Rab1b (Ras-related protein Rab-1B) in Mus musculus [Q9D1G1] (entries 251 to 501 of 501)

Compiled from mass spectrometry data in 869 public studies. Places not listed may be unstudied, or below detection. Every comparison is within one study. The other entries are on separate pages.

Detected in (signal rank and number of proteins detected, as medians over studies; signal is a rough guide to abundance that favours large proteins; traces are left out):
  lineage-negative bone marrow cells: #1200 of 4000 (1 study)
  skeletal muscle: #1100 of 3300 (13 studies, middle half 900 to 1900)
  preCFU-E bone marrow progenitors: #1200 of 4400 (1 study)
  posterior presomitic mesoderm: #1600 of 7400 (1 study)
  primary hepatocytes: #1300 of 4900 (2 studies, 1100 to 1500)
  kidney abscess (Mus musculus with Staphylococcus aureus): #860 of 2100 (1 study)
  immortalized macrophages: #1100 of 3400 (2 studies, 1000 to 1200)
  cortical astrocytes: #1500 of 6500 (1 study)
  lung tumor: #1400 of 5500 (1 study)
  forebrain: #1300 of 4700 (2 studies, 660 to 1900)
  embryonic stem cells: #1300 of 5000 (25 studies, middle half 940 to 1600)
  mammary tumor cells: #1000 of 2800 (2 studies, 280 to 1700)
  jejunum: #1400 of 5400 (3 studies, 830 to 2600)
  germinal vesicle oocytes: #1200 of 3800 (2 studies, 400 to 2000)
  hematopoietic stem cells: #1400 of 5100 (2 studies, 920 to 1800)
  type II pneumocytes: #780 of 1600 (1 study)
  neural stem cells: #1200 of 4000 (3 studies, 690 to 2500)
  lens fiber cells: #950 of 2300 (1 study)
  tendon: #1100 of 3000 (2 studies, 140 to 2000)
  anterior presomitic mesoderm: #1700 of 7500 (1 study)
  ileum: #1200 of 3600 (2 studies, 610 to 1800)
  MPC3 cells: #1000 of 2500 (1 study)
  rectus femoris muscle: #1000 of 2700 (1 study)
  neural progenitor cells: #1400 of 4600 (2 studies, 1200 to 1600)
  muscle: #1200 of 3500 (2 studies, 810 to 1600)
  LM3 cells: #1500 of 5800 (1 study)
  ileum (Mus musculus with Schistosoma mansoni): #670 of 1100 (1 study)
  colon crypt stem cells: #820 of 1600 (1 study)
  cortical cultures (Mus musculus with Human alphaherpesvirus 1): #1300 of 4100 (1 study)
  naive CD8+ T cells: #1400 of 4700 (2 studies, 1200 to 1600)
  muscle satellite cells: #1100 of 2700 (1 study)
  medial prefrontal cortex: #1000 of 2400 (1 study)
  skin: #1100 of 2600 (4 studies, 870 to 1500)
  small mesenteric artery: #700 of 1100 (1 study)
  lung tumor-derived cells: #900 of 1800 (1 study)
  iKras PDAC cells: #1500 of 5100 (1 study)
  motor cortex: #970 of 2100 (1 study)
  neocortex: #1500 of 5100 (1 study)
  rod photoreceptors: #700 of 1100 (1 study)
  forebrain excitatory neurons: #1500 of 4700 (1 study)
  lens: #1200 of 3100 (2 studies, 960 to 1500)
  bone marrow inflammatory monocytes: #1800 of 6700 (1 study)
  proximal colon: #1700 of 5900 (1 study)
  distal colon: #1700 of 6000 (1 study)
  cecum: #1500 of 4200 (1 study)
  KP-1 cells: #1400 of 3600 (1 study)
  head: #1700 of 5800 (1 study)
  AML cells: #1700 of 5600 (1 study)
  NSC-34 cells: #1900 of 6300 (1 study)
  T cells: #1900 of 6100 (3 studies, 1100 to 2000)
  reprogrammed hepatocytes: #1500 of 3800 (1 study)
  hippocampal neurons: #2100 of 7300 (2 studies, 360 to 3800)
  cortical projection neurons: #910 of 1400 (1 study)
  skeletal muscle fibers: #980 of 1700 (2 studies, 940 to 1000)
  kidney medullary cells: #1600 of 4200 (1 study)
  inhibitory forebrain neurons: #1500 of 3800 (1 study)
  colonic mucus: #950 of 1500 (1 study)
  aortic arch: #1100 of 1900 (2 studies, 1000 to 1100)
  glomerulus: #1600 of 4100 (4 studies, 730 to 2400)
  embryo head: #2100 of 7400 (1 study)
  diaphragm: #1900 of 6100 (1 study)
  cortico-hippocampal neurons: #1500 of 3800 (1 study)
  lacrimal gland: #960 of 1500 (1 study)
  flexor digitorum brevis muscle: #1000 of 1700 (1 study)
  Pfa1 embryonic fibroblasts: #1300 of 2800 (1 study)
  LLC cells: #1900 of 5500 (1 study)
  peritoneal mast cells: #1800 of 4700 (1 study)
  B16 cells: #1900 of 5600 (1 study)
  naive CD4+ T cells: #1400 of 3100 (1 study)
  spinal cord stem cell cultures: #1800 of 4900 (1 study)
  activated splenocytes: #1900 of 5000 (1 study)
  triceps brachii muscle: #1200 of 2000 (1 study)
  ventral tegmental area: #1500 of 3200 (1 study)
  pancreatic ductal adenocarcinoma xenograft (Homo sapiens with Mus musculus): #1400 of 2800 (1 study)
  femur: #2100 of 6200 (1 study)
  alveolar type 2 cells: #1600 of 3700 (1 study)
  induced regulatory T cells: #1700 of 3800 (1 study)
  LSK hematopoietic stem and progenitor cells: #1100 of 1500 (1 study)
  forearm bone: #2200 of 6400 (1 study)
  dorsal root ganglion macrophages: #1200 of 1900 (1 study)
  spinal cord neural stem cells: #2000 of 5400 (1 study)
  peripheral nerve: #1500 of 2900 (1 study)
  ear dermis: #1200 of 2000 (1 study)
  kidney cortex: #1200 of 1800 (1 study)
  pelvis: #2300 of 6100 (1 study)
  abscess interface (Mus musculus with Staphylococcus aureus): #1400 of 2200 (1 study)
  CGR8 cells: #2400 of 6000 (1 study)
  lymph node T cells: #2600 of 7000 (1 study)
  cerebrospinal fluid: #1500 of 2200 (1 study)
  gastruloids: #2200 of 5000 (1 study)
  calvaria: #2200 of 4600 (1 study)
  muscle-tendon junction: #1900 of 3400 (1 study)
  retinal progenitor cells: #2400 of 4700 (1 study)
  podocytes: #2600 of 5500 (2 studies, 470 to 4700)
  pluripotent stem cells: #2900 of 7000 (1 study)
  B16-F10 cells: #3200 of 7400 (1 study)
  ML-1 cells: #3200 of 7000 (1 study)
  glomeruli: #4100 of 9700 (1 study)

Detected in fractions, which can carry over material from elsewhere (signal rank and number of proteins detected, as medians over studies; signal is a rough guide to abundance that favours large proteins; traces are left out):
  small intestinal epithelial cells, membranes: #37 of 6400 (1 study)
  hepatic stellate cells, membranes: #50 of 3900 (1 study)
  C2C12 cells, cytoplasm: #82 of 6900 (1 study)
  striatum, synaptosomes: #110 of 7800 (1 study)
  tail tendon, soluble fraction: #73 of 2600 (1 study)
  B16-F10 cells, extracellular vesicles: #60 of 1300 (1 study)
  T cells, extracellular vesicles: #43 of 620 (1 study)
  bone marrow, membranes: #190 of 8500 (1 study)
  mesothelial cells, membranes: #180 of 6000 (1 study)
  brain microvessels, microvascular fragments: #230 of 9100 (1 study)
  induced regulatory T cells, cell surface: #120 of 2400 (1 study)
  E0771 LM2 cells, plasma membrane: #180 of 3300 (1 study)
  blood serum, LDL: #66 of 400 (1 study)
  cultured cancer cell lines, extracellular vesicles: #120 of 1400 (1 study)
  K7M2 cells, extracellular vesicles: #95 of 700 (1 study)
  brain and spinal cord, myelin: #250 of 4400 (1 study)
  blood serum, chylomicrons: #69 of 320 (1 study)
  splenic dendritic cells, plasma membrane: #150 of 1400 (1 study)
  dental epithelium, cytoplasm: #110 of 790 (1 study)
  bone marrow neutrophils, neutrophil extracellular traps: #280 of 4600 (1 study)
  pancreas, soluble fraction: #260 of 4000 (1 study)
  C2C12 cells, nucleus: #340 of 5800 (1 study)
  bone marrow neutrophils, neutrophil extracellular traps (Mus musculus with SFTS virus): #290 of 4200 (1 study)
  striatum, synaptic membranes: #250 of 2700 (2 studies, 160 to 350)
  bone marrow-derived macrophages, phagosomes: #230 of 2100 (1 study)
  67NR cells, extracellular vesicles: #110 of 510 (1 study)
  bone marrow-derived dendritic cells, phagosomes: #250 of 2300 (1 study)
  prefrontal cortex, synaptic membranes: #300 of 3100 (1 study)
  bone marrow-derived macrophages, extracellular vesicles: #160 of 830 (1 study)
  T-cell blasts, exosomes: #320 of 3100 (1 study)
  splenic dendritic cells, intracellular compartment: #230 of 1500 (1 study)
  small intestinal epithelial cells, cytosol: #470 of 4900 (1 study)
  COPI vesicles: #160 of 560 (1 study)
  C2C12 cells, extracellular vesicles: #160 of 540 (1 study)
  gonadal white adipocytes, culture medium: #570 of 6900 (1 study)
  kidney, nuclear extract: #590 of 7200 (1 study)
  Melan-A cells, extracellular vesicles: #200 of 830 (1 study)
  hippocampus, synaptic membranes: #390 of 2900 (1 study)
  heart, mitochondria: #320 of 2000 (3 studies, 250 to 520)
  dental epithelium, nucleus: #320 of 2000 (1 study)
  frontal cortex, synaptosomes: #400 of 3000 (1 study)
  cerebral cortex, synaptosomes: #620 of 6400 (2 studies, 600 to 650)
  cerebellum, synaptic membranes: #430 of 3000 (1 study)
  cytotoxic T cells, extracellular vesicles: #310 of 1500 (1 study)
  brain endothelial cells, extracellular vesicles: #600 of 4900 (1 study)
  lung, nuclear extract: #740 of 7400 (1 study)
  hippocampus, autophagic vesicles: #370 of 1800 (1 study)
  brown adipose tissue, mitochondria: #340 of 1500 (3 studies, 280 to 830)
  hippocampus, cytosol: #790 of 7800 (1 study)
  hippocampus, synaptosomes: #620 of 4800 (5 studies, 330 to 740)
  hippocampus, FACS-sorted mossy fiber synaptosomes: #450 of 2400 (1 study)
  embryonic fibroblasts, membranes: #560 of 3700 (1 study)
  cerebral cortex, cytosol: #830 of 8200 (1 study)
  kidney, extracted fraction: #440 of 2300 (1 study)
  inferior colliculus, synaptosome-enriched P2 fraction: #630 of 4700 (1 study)
  retina, membranes: #310 of 1100 (1 study)
  RAW264.7 cells, phagosomes: #500 of 2800 (1 study)
  brain, synaptosomes: #420 of 1800 (1 study)
  brain, myelin: #410 of 1600 (1 study)
  brown adipocytes, mitochondria: #600 of 3200 (1 study)
  mesothelial cells, cytosol: #680 of 4200 (1 study)
  bone marrow, cytoplasm: #910 of 7300 (1 study)
  cortical neuron neurites, neurites: #720 of 4500 (1 study)
  heart, membranes: #680 of 3800 (2 studies, 480 to 880)
  liver, membranes: #650 of 3500 (1 study)
  brain, mitochondria: #630 of 3100 (1 study)
  GT1-7 cells, light organelle pellet: #670 of 3500 (1 study)
  brain, synaptic vesicles: #640 of 3100 (1 study)
  cortical neuron soma, soma: #900 of 5800 (1 study)
  cerebral cortex, synaptoneurosomes: #1100 of 8600 (1 study)
  liver, nuclear extract: #1000 of 6500 (1 study)
  MH-S cells, extracellular vesicles: #830 of 4300 (1 study)
  GT1-7 cells, mitochondria: #800 of 3400 (1 study)
  brain, synaptoneurosomes: #900 of 4300 (1 study)
  T-cell blasts, T-cell immunological synaptosomes: #810 of 3300 (1 study)
  J774 macrophages, light membranes: #800 of 3100 (1 study)
  synaptosomes: #800 of 3000 (1 study)
  brain, extracellular vesicles: #890 of 3700 (1 study)
  liver, cytoplasm: #1200 of 6600 (1 study)
  hippocampus, P2 membrane fraction: #810 of 2900 (1 study)
  iKras PDAC cells, OOPS organic phase: #810 of 2800 (1 study)
  heart left ventricle, soluble fraction: #950 of 3800 (1 study)
  embryonic stem cells, chromatin: #1200 of 6100 (2 studies, 1000 to 1400)
  skeletal muscle, soluble fraction: #870 of 3100 (1 study)
  embryonic stem cells, nucleus: #2000 of 6700 (1 study)

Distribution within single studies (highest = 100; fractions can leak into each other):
  late 1-cell embryo 100, 8-cell embryo 98, 4-cell embryo 97, late 2-cell embryo 94, down to blastocyst 40
  retina 100, cone photoreceptors 48, rod photoreceptors 20
  fractions of 4T1 cells: large extracellular vesicles 100, 2800 g pellet 91, small extracellular vesicles 77, blebbisomes 43, down to motile vesicles 15

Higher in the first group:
  aorta segments of adult male Ldlr-/- mice | angiotensin II infusion vs saline | 1.6-fold (n=48)
  brain of C57BL/6J mice | 4 weeks vs 1 week of age | 1.5-fold (n=9)
  brown adipose tissue of mice | 12 weeks high-fat diet vs chow diet, in wild type | 1.3-fold (n=4)
  mouse embryonic stem cell-derived gastruloids | 48 h vs 0 h | 1.7-fold (n=3)
  mouse embryonic stem cell-derived gastruloids | 72 h vs 0 h | 1.9-fold (n=3)
  mouse embryonic stem cell-derived gastruloids | 120 h vs 0 h | 1.6-fold (n=3)
  Percoll-purified mitochondria from hearts of mice | Mterf4 knockout vs control | 1.7-fold (n=4)
  neutrophils differentiated from mouse Hoxb8 cells for 4 days vs mouse Hoxb8 cell-derived progenitors, before differentiation | day 4 neutrophils vs day 0 progenitors, control cells | 2.6-fold (n=3)
  inguinal white adipose tissue of adult male C57BL/6J mice | high-fat diet-induced obesity vs chow-fed control | 1.7-fold (n=5)
  liver of LAP-tTA/tetO-MYC mice | MYC-driven hepatocellular carcinoma (MYC on) vs normal liver (MYC off) | 2.2-fold (n=9)
  livers of adult female mice after 24 h fasting | hepatocyte Tsc1 knockout with RagA GTP vs wild type | 1.4-fold (n=4)
  matrix vesicles isolated from extracellular matrix of MC3T3-E1 mouse osteoblast cultures | day 21 vs day 7 of osteogenic differentiation | 1.4-fold (n=3)
  islets of Langerhans from young adult mice | beta-cell Atg7 knockout vs littermate control | 1.3-fold (n=3)
  phagosomes isolated from RAW264.7 mouse macrophages | IFN-γ activation vs resting | 3.8-fold (n=3)

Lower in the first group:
  primary B cells from mouse lymph nodes | activated vs naive | 1.9-fold (n=3)
  CD19+ B cells sorted from lymph nodes of adult C57BL/6 mice | LPS and IL-4 (24 h) vs naive | 1.7-fold (n=3)
  splenic CD23+ B cells from mice, purified and stimulated in vitro | TLR9 ligand added vs none, in wild-type B cells stimulated with anti-IgM and anti-CD40 | 1.4-fold (n=4)
  splenic CD23+ B cells from mice, purified and stimulated in vitro | TLR9 ligand added vs none, in Rock1 knockout B cells stimulated with anti-IgM and anti-CD40 | 1.3-fold (n=4)
  B cells purified from lymph nodes of adult C57BL/6 mice | anti-CD40 (40 h) vs naive | 1.6-fold (n=3)
  B cells purified from lymph nodes of adult C57BL/6 mice | anti-CD40 + IL-4 (40 h) vs naive | 2.2-fold (n=3)
  B cells purified from lymph nodes of adult C57BL/6 mice | anti-IgM (40 h) vs naive | 2-fold (n=3)
  B cells purified from lymph nodes of adult C57BL/6 mice | anti-IgM + anti-CD40 (40 h) vs naive | 2.4-fold (n=3); this study has 2 more such comparisons
  blastocysts from C57BL/6J female x PWK/PhJ male mice, cultured in vitro from 8-cell embryos vs full-grown oocytes of C57BL/6J female mice | blastocyst vs full-grown oocyte | 4.2-fold (n=2)
  cerebellum of adult mice | insulin glargine vs vehicle, in Atm knockout | 1.6-fold (n=3)
  mouse embryonic fibroblasts and early iPSC colonies during reprogramming with Yamanaka factors | day 3 vs day 0 of reprogramming, wild-type | 1.8-fold (n=3)
  mouse embryonic fibroblasts and early iPSC colonies during reprogramming with Yamanaka factors | day 3 vs day 0 of reprogramming, CYLD-deficient | 1.8-fold (n=3)
  heart tissue of mice | heterozygous Chchd10 mutant knock-in vs wild type | 1.5-fold (n=4)
  extracellular vesicles from J774 mouse macrophage cultures | Coxiella burnetii infection vs uninfected | 1.7-fold
  kidney of adult mice | unilateral ureteral obstruction vs sham operation | 1.6-fold (n=5)
  oocyte-like cells (mini-oocytes) induced in culture from mouse embryonic stem cells vs fully grown oocytes collected from ovaries of mice | 4F mini-oocytes (day 21) vs in vivo fully grown oocytes | 2.9-fold (n=3)
  mouse NIH/3T3 fibroblasts | cycloheximide vs control | 1.6-fold (n=4)
  triceps muscle of mice | exercise training vs sedentary | 1.5-fold (n=5)

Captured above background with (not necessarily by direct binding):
  streptavidin pull-downs of biotinylated proteins from isolated cortical blood vessels of adult mice with astrocyte-specific AAV expression | astrocyte TurboID endfoot pull-down vs tdTomato control pull-down, both PBS-injected | quantified only in TurboID PBS (n=3)
  Strep-Tactin pull-downs from short-term expanded primary CD4+ T cells of mice | CD5-OST pull-down vs wild-type control pull-down, not stimulated | 3.9-fold (n=3)
  Strep-Tactin pull-downs from short-term expanded primary CD4+ T cells of mice | CD5-OST pull-down vs wild-type control pull-down, anti-CD3 and anti-CD4 stimulation for 30 s | 6-fold (n=3)
  Strep-Tactin pull-downs from short-term expanded primary CD4+ T cells of mice | CD5-OST pull-down vs wild-type control pull-down, anti-CD3 and anti-CD4 stimulation for 120 s | 3.3-fold (n=3)
  Strep-Tactin pull-downs from short-term expanded primary CD4+ T cells of mice | CD5-OST pull-down vs wild-type control pull-down, anti-CD3 and anti-CD4 stimulation for 300 s | 3.9-fold (n=3)
  anti-FLAG pull-downs from mouse embryonic fibroblasts | HDAC1-FLAG pull-down vs control pull-down | 4.2-fold (n=4)
  streptavidin pull-downs from striatum of adult mice with APEX2 expressed in dopaminergic neurons | APEX2 labeling vs APEX2-negative control | quantified only in Str APEX2 (n=4)
  anti-CD5 pull-downs from mouse thymocytes | CD5 pull-down from wild-type vs Cd5-knockout thymocytes, both pervanadate-treated | 2.6-fold (n=8)

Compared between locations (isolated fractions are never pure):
  extracellular vesicles from mouse 4T1 breast cancer cells | MoVes vs small EVs | 4.2-fold lower (n=3)
  extracellular vesicles from mouse 4T1 breast cancer cells | MoVes vs large EVs | 7.6-fold lower (n=3)
  Mus musculus | isolated brain endothelial cells vs full brain tissue | 1.8-fold lower (n=4)
  Salmonella-infected cecal mucosa of adult C57BL/6 mice, laser-capture microdissected, day 3 after infection | FnBPA5-positive vs FnBPA5-negative regions | 2.9-fold higher (n=4)
  Mus musculus | secretory progenitors and deep crypt secretory cells vs stem cells | 2-fold higher (n=3)
  Mus musculus | GFP-positive interneurons vs GFP-negative cells, both sham | 1.5-fold lower (n=6)
  Mus musculus nuclear extract | kidney vs liver, ZT4 | 2.1-fold higher (n=3)
  Mus musculus nuclear extract | kidney vs liver, ZT10 | 1.7-fold higher (n=3)
  Mus musculus | Lgr5-high cells vs Lgr5-low cells | 1.5-fold lower (n=12)
  Mus musculus | liver vs brain | 1.4-fold lower (n=2)
  Mus musculus | lung vs kidney | quantified only in lung (n=3)
  Mus musculus membranes | lung vs liver | 2.6-fold higher (n=3)
  Mus musculus nuclear extract | lung vs liver, ZT7 | 2.4-fold higher (n=3)
  mouse neural stem cells | nucleus vs whole cell input | 1.6-fold lower (n=4)
  Mus musculus | outer nuclear layer vs photoreceptor segments, in control mice | 1.5-fold lower (n=6)
  Mus musculus T-cell blasts | TIS vs parental cell lysate | 2.3-fold higher (n=3)
  Mus musculus T-cell blasts | exosomes vs parental cell lysate | 13-fold higher (n=3)
  Mus musculus T-cell blasts | TIS vs parental cell lysate | 3.9-fold higher (n=3)
  Mus musculus T-cell blasts | exosomes vs parental cell lysate | 3.2-fold higher (n=3)

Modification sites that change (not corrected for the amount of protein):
  S179 phosphorylation (Q9D1G1): mouse 3T3-L1 adipocytes differentiated in culture | insulin (100 nM, 10 min) vs no insulin, in MPQ-treated cells | 1.7-fold higher (n=4)
  S179 phosphorylation (Q9D1G1): ULK1/ULK2 double knockout mouse embryonic fibroblasts | human ULK1 re-expression vs vector control, both starved in HBSS | 2.2-fold higher (n=5)
  Y5 phosphorylation (Q9D1G1): mouse NMuMG mammary epithelial cells stably expressing the indicated construct | full-length Fgfr2 overexpression vs GFP | 2.4-fold higher (n=4)
  Y5 phosphorylation (Q9D1G1): mouse NMuMG mammary epithelial cells stably expressing the indicated construct | Fgfr2 lacking exon 18 overexpression vs GFP | 7.2-fold higher (n=4)
  Y5 phosphorylation (Q9D1G1): mouse NMuMG mammary epithelial cells stably expressing the indicated construct | Fgfr2 lacking exon 18 vs full-length Fgfr2 | 3-fold higher (n=4)